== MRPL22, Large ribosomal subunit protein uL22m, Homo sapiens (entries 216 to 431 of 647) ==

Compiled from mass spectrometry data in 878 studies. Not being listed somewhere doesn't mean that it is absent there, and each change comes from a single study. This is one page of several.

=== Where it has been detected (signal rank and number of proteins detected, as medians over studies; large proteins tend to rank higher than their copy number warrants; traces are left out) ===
- thoracic aorta | #2500 of 6800 (1 study)
- HD-MB03 cells | #2000 of 4300 (2 studies, 1800 to 2100)
- SupT1 cells | #1500 of 2300 (1 study)
- HepAD38 cells | #2000 of 4400 (1 study)
- A549 cells | #2500 of 6900 (21 studies, middle half 1800 to 3000)
- SK-N-SH cells | #1800 of 3300 (1 study)
- BT-474 cells | #2300 of 5800 (4 studies, 2100 to 2500)
- pancreatic islets | #2300 of 5800 (2 studies, 1900 to 2800)
- 1BR3-hTERT cells | #2600 of 7400 (1 study)
- iPSC-derived cortical neurons | #2300 of 5500 (2 studies, 1700 to 2800)
- urothelial tumoroids | #1900 of 3800 (1 study)
- left ventricle | #2300 of 5600 (4 studies, 1900 to 3000)
- nasal epithelium ALI culture (Homo sapiens with Severe acute respiratory syndrome coronavirus 2) | #2000 of 4300 (1 study)
- jejunal mucosa | #2500 of 6400 (1 study)
- A375 cells | #2400 of 6000 (12 studies, middle half 1700 to 2700)
- A549 cells (Homo sapiens with Human adenovirus C serotype 5) | #2300 of 5600 (1 study)
- heart left ventricle | #2600 of 6800 (2 studies, 2400 to 2800)
- embryonic stem cells | #2600 of 7100 (6 studies, 1500 to 4700)
- bile duct | #2100 of 4600 (1 study)
- MCF7 and T47D cells | #2700 of 7400 (1 study)
- MEL202 R625G-DEG cells | #2800 of 7900 (1 study)
- Caco-2 cells | #2300 of 5200 (5 studies, 1800 to 2800)
- Huh7 cells (Homo sapiens with MERS coronavirus) | #2600 of 6900 (1 study)
- nasal epithelium ALI culture | #2100 of 4300 (1 study)
- luminal progenitor cells | #2400 of 5800 (1 study)
- right atrium | #2300 of 5200 (2 studies, 2200 to 2400)
- melanoma | #2700 of 7300 (3 studies, 2500 to 4600)
- craniopharyngioma | #2300 of 5300 (1 study)
- 22Rv1 cells | #2400 of 5600 (6 studies, 1500 to 4200)
- substantia nigra | #2300 of 5000 (2 studies, 1600 to 3000)
- umbilical vein endothelial cells | #2500 of 5900 (3 studies, 1100 to 2800)
- T47D cells | #2300 of 5200 (6 studies, 1500 to 3000)
- pericytes | #2600 of 6500 (1 study)
- intestine | #1600 of 2600 (1 study)
- jejunal enteroids | #2600 of 6700 (1 study)
- CuFi-5 cells | #2000 of 3700 (1 study)
- dermal microvascular endothelial cells | #2600 of 6700 (2 studies, 2200 to 3100)
- DU145 cells | #2500 of 6200 (2 studies, 2300 to 2800)
- MDA-MB-468 cells | #2500 of 6200 (4 studies, 2300 to 2700)
- SK-N-SH cells (Homo sapiens with Severe acute respiratory syndrome coronavirus 2) | #2200 of 4600 (1 study)
- K029A cells | #2600 of 6600 (1 study)
- A673 cells | #2500 of 5900 (2 studies, 2000 to 3000)
- SK-N-BE(2) cells (Homo sapiens with Human alphaherpesvirus 3) | #2400 of 5600 (1 study)
- KYSE-270 cells | #3000 of 8300 (1 study)
- astrocytes | #2100 of 4000 (2 studies, 1500 to 2600)
- MKN45 cells | #1600 of 2400 (1 study)
- skin fibroblasts | #2300 of 5000 (4 studies, 470 to 3600)
- osteosarcoma cells | #2800 of 7100 (1 study)
- adrenal gland | #2700 of 6900 (2 studies, 2400 to 3100)
- endothelial cells | #2200 of 4300 (1 study)
- HAP1 cells | #2800 of 7100 (10 studies, middle half 2300 to 3400)
- cultured breast cell line | #2800 of 6900 (1 study)
- soleus muscle | #2000 of 3600 (1 study)
- pancreas | #2600 of 6300 (2 studies, 2500 to 2700)
- ERα-CALUX cells | #2300 of 4700 (1 study)
- Panc-1 cells | #2700 of 6600 (5 studies, 2000 to 3500)
- Flp-In 293 cells | #2900 of 7700 (1 study)
- olfactory neuroepithelial cells | #1800 of 2900 (1 study)
- Jurkat cells | #2800 of 6800 (11 studies, middle half 2200 to 3900)
- SK-OV-3 cells | #2300 of 4800 (3 studies, 2000 to 2700)
- intermediate monocytes | #2100 of 4100 (1 study)
- right atrial appendage | #2100 of 3900 (1 study)
- RD cells (Homo sapiens with Enterovirus A71) | #1700 of 2600 (1 study)
- U1 cells (Homo sapiens with Human immunodeficiency virus 1) | #2700 of 6400 (1 study)
- C-28/I2 cells | #2100 of 3800 (1 study)
- nasal mucosa | #2100 of 4000 (1 study)
- TEX cells | #2800 of 6800 (1 study)
- NCI-H292 cells | #2600 of 6000 (1 study)
- SK-N-SH cells (Homo sapiens with West Nile virus) | #1900 of 3200 (1 study)
- SK-N-SH cells (Homo sapiens with Japanese encephalitis virus) | #1900 of 3200 (1 study)
- Ishikawa cells | #2500 of 5400 (2 studies, 2300 to 2600)
- ChiPS4 cells | #2100 of 3900 (1 study)
- WM239A cells | #2900 of 7200 (1 study)
- SK-BR-3 cells | #2300 of 4400 (2 studies, 2200 to 2300)
- A549-ACE2 cells | #2600 of 5700 (2 studies, 2000 to 3200)
- LP-1 cells | #3100 of 8100 (1 study)
- acute myeloid leukemia cells | #2200 of 4300 (1 study)
- CD8+ T cells | #1900 of 2900 (1 study)
- dermal lymphatic endothelial cells | #2300 of 4600 (1 study)
- BT-20 cells | #3100 of 8100 (1 study)
- neuroepithelial stem cells | #2000 of 3200 (1 study)
- BT-549 cells | #2700 of 5900 (4 studies, 2400 to 3300)
- bone marrow mesenchymal stem cells | #2600 of 5500 (2 studies, 2300 to 2900)
- MelJuSo cells | #2500 of 5000 (2 studies, 2000 to 3000)
- osteoblasts | #2900 of 7100 (1 study)
- podocytes | #1900 of 2900 (1 study)
- giant cell tumor of bone cells | #2900 of 7000 (1 study)
- kidney tubular epithelial cells | #3400 of 9200 (1 study)
- imBMEP-A cells | #2100 of 3500 (1 study)
- EBC-1 cells | #3000 of 7100 (1 study)
- SCC-25 cells | #2000 of 3300 (1 study)
- mesenchymal stem cells | #2500 of 4800 (4 studies, 1500 to 5200)
- left atrium | #2600 of 5300 (1 study)
- microglia | #3000 of 7200 (1 study)
- AML blasts | #2700 of 5800 (2 studies, 2000 to 3400)
- myotubes | #2500 of 4800 (1 study)
- skeletal muscle myotubes | #2100 of 3300 (1 study)
- SCaBER cells | #2600 of 5400 (1 study)
- A549-ACE2 cells (Homo sapiens with Severe acute respiratory syndrome coronavirus 2) | #2700 of 5700 (2 studies, 2200 to 3200)
- brain | #2700 of 5500 (2 studies, 2200 to 3100)
- colorectal tumor | #2800 of 6100 (3 studies, 2600 to 3000)
- LS1034 cells | #3200 of 7900 (1 study)
- temporal cortex | #2600 of 5300 (1 study)
- OECM-1 cells | #2900 of 6700 (1 study)
- KMS-34 cells | #2500 of 4700 (1 study)
- Panc 10.05 cells | #2700 of 5500 (1 study)
- enteroids | #2900 of 6300 (1 study)
- HFFF-TERT fibroblasts (Homo sapiens with Human betaherpesvirus 5) | #3000 of 7000 (2 studies, 2500 to 3500)
- cerebral organoids | #2900 of 6500 (6 studies, 2500 to 3600)
- PNT1A cells | #2600 of 5300 (1 study)
- JeKo-1 cells | #2700 of 5500 (1 study)
- astrocytes (Homo sapiens with Human immunodeficiency virus 1 with Severe acute respiratory syndrome coronavirus 2) | #2700 of 5600 (1 study)
- sensorimotor cortex | #2100 of 3200 (1 study)
- fibroblasts (Homo sapiens with human cytomegalovirus) | #3000 of 6600 (1 study)
- PC-3 cells | #3000 of 6900 (7 studies, 1800 to 5200)
- brainstem | #2300 of 4000 (1 study)
- iPSC-derived podocytes | #2100 of 3400 (1 study)
- BxPC-3 cells | #2100 of 3400 (2 studies)
- interventricular septum | #2700 of 5400 (1 study)
- lung tumor | #3000 of 6800 (2 studies, 2300 to 3800)
- AsPC-1 cells | #3000 of 6700 (1 study)
- U937 cells | #3000 of 6400 (3 studies, 2900 to 3000)
- cardiac organoids | #2700 of 5200 (2 studies, 2200 to 3100)
- HFF-1 cells (Homo sapiens with Human betaherpesvirus 5) | #2600 of 5100 (1 study)
- HSMM-C3 cells | #2400 of 4100 (1 study)
- myocardium | #2000 of 2800 (1 study)
- exocrine pancreas | #2800 of 5800 (2 studies, 2600 to 3100)
- H1792 cells | #2000 of 2900 (1 study)
- SK-HEP-1 cells | #2200 of 3600 (1 study)
- occipital artery | #2400 of 4200 (1 study)
- hematopoietic stem cells | #2200 of 3500 (1 study)
- cardiac fibroblasts | #2300 of 3900 (1 study)
- A1847 cells | #2500 of 4400 (1 study)
- iPSC-derived neuronal cells | #3300 of 7600 (1 study)
- neuroblastoma cells | #2300 of 3800 (1 study)
- TT cells | #3400 of 8100 (1 study)
- kidney tubulointerstitium | #3100 of 6800 (1 study)
- keratinocytes | #2400 of 4200 (4 studies, 1500 to 2600)
- A549 cells (Homo sapiens with Influenza B virus) | #2700 of 5300 (1 study)
- colorectal cancer organoids | #3000 of 6300 (2 studies, 2200 to 3700)
- RKO cells | #3000 of 6500 (6 studies, 1900 to 4700)
- patient-derived glioblastoma cells | #2400 of 4100 (1 study)
- OCI-AML3 cells | #2400 of 4100 (1 study)
- monocyte-derived macrophages | #2900 of 5800 (3 studies, 1300 to 3100)
- brainstem organoids | #2100 of 3000 (1 study)
- pericytes (Homo sapiens with Human immunodeficiency virus 1 with Severe acute respiratory syndrome coronavirus 2) | #3100 of 6500 (1 study)
- Purkinje cells | #2200 of 3400 (1 study)
- Ewing sarcoma cells | #3300 of 7300 (1 study)
- coronary artery endothelial cells | #2600 of 4800 (2 studies, 2100 to 3200)
- astrocytes (Homo sapiens with Severe acute respiratory syndrome coronavirus 2) | #2900 of 5600 (1 study)
- 451Lu cells | #2400 of 4000 (1 study)
- anterior lens capsule | #2800 of 5500 (1 study)
- pericytes (Homo sapiens with Severe acute respiratory syndrome coronavirus 2) | #3100 of 6500 (1 study)
- MDA-MB-231 cells | #2900 of 5700 (20 studies, middle half 2100 to 3300)
- ovarian carcinoma | #2600 of 4400 (1 study)
- fibroblasts (Homo sapiens with Human betaherpesvirus 5) | #3200 of 6900 (1 study)
- iPSC-derived cardiac cells | #3200 of 6800 (1 study)
- olfactory mucosa | #2200 of 3300 (1 study)
- 1321N1 cells | #4000 of 11000 (1 study)
- lung microvascular endothelial cells | #2600 of 4600 (1 study)
- skin | #2800 of 5200 (3 studies, 2800 to 3100)
- OE33 cells | #2600 of 4600 (2 studies, 2100 to 3200)
- SNU-C5 cells (Homo sapiens with Escherichia coli) | #3700 of 9100 (1 study)
- CHME3 cells | #2400 of 3800 (1 study)
- HFFF-TERT fibroblasts (Homo sapiens with human cytomegalovirus) | #3000 of 5800 (1 study)
- GAMG cells | #3300 of 7000 (2 studies, 2800 to 3700)
- liver sinusoidal endothelial cells | #3300 of 6800 (1 study)
- ovarian tumor | #3400 of 7300 (3 studies, 2200 to 4400)
- Huh7 cells (Homo sapiens with SARS coronavirus) | #3200 of 6500 (1 study)
- lung | #3400 of 7300 (4 studies, 2200 to 5600)
- Hs 578T cells | #3000 of 5600 (2 studies, 2300 to 3700)
- iPSC-derived midbrain progenitor cells | #3200 of 6700 (1 study)
- stem cell-derived cerebral organoids | #3000 of 5600 (1 study)
- Caco-2 cells (Homo sapiens with Severe acute respiratory syndrome coronavirus 2) | #2800 of 5100 (4 studies, 2100 to 3100)
- diffuse intrinsic pontine glioma cells | #2500 of 3800 (1 study)
- esophagus | #3100 of 5900 (2 studies, 2800 to 3400)
- liver | #2800 of 5000 (12 studies, middle half 2300 to 3200)
- SU.86.86 cells | #3600 of 7900 (1 study)
- dermal fibroblasts | #3100 of 5900 (5 studies, 2100 to 3900)
- midbrain organoids | #3200 of 6300 (1 study)
- SUM159PT cells | #3000 of 5600 (5 studies, 1600 to 3700)
- macrophages | #2400 of 3600 (2 studies, 2300 to 2600)
- colon mucosa | #2800 of 4900 (1 study)
- cancer cell lines | #3400 of 6900 (2 studies, 3000 to 3700)
- honeycomb cyst airway | #2400 of 3500 (1 study)
- hepatocytes | #2900 of 5100 (3 studies, 2300 to 3400)
- intracellular in epithelial cells (Pseudomonas aeruginosa with Homo sapiens) | #2700 of 4200 (1 study)
- hepatic stellate cells | #3300 of 6400 (1 study)
- SNU-C5 cells | #3700 of 8000 (1 study)
- SW1990 cells | #3500 of 7000 (1 study)
- A-498 cells | #3600 of 7400 (1 study)
- NALM-6 cells | #3800 of 8100 (1 study)
- AC16 cells (Homo sapiens with Severe acute respiratory syndrome coronavirus 2) | #2800 of 4400 (1 study)
- valve interstitial cells | #3600 of 7600 (1 study)
- KM12L4a cells | #3100 of 5600 (1 study)
- bone marrow stromal stem cells | #2500 of 3700 (1 study)
- cortical organoids | #3100 of 5400 (2 studies, 2400 to 3800)
- OPM-2 cells | #3800 of 8100 (1 study)
- meibomian gland carcinoma cells | #2600 of 3800 (1 study)
- granulosa cells | #3200 of 5700 (1 study)
- foreskin fibroblasts | #4000 of 9000 (1 study)
- primary hepatocytes | #3100 of 5400 (2 studies, 3100 to 3200)
- breast | #3400 of 6600 (2 studies, 2600 to 4300)
- prefrontal cortex | #3900 of 8500 (1 study)
- retinal pigment epithelium | #3600 of 7100 (1 study)
- A549-hACE2 cells (Homo sapiens with Severe acute respiratory syndrome coronavirus 2) | #3500 of 6700 (1 study)
- BJ-5ta cells | #3400 of 6400 (1 study)
- peripheral blood leukemia cells | #3200 of 5600 (3 studies, 3000 to 3400)
- AMO-1 cells | #2700 of 3900 (2 studies, 1800 to 3600)
- MDA-MB-231-LM2 cells | #3200 of 5600 (1 study)
- hippocampal graft (Homo sapiens with Mus musculus) | #3800 of 7600 (1 study)
- HPAF-II cells | #3000 of 4900 (1 study)
- peripheral blood AML blasts | #3200 of 5500 (1 study)
- temporal artery | #2800 of 4200 (1 study)
- CD34+ hematopoietic stem/progenitor cells | #3600 of 7000 (1 study)
- embryoid bodies | #3000 of 4700 (1 study)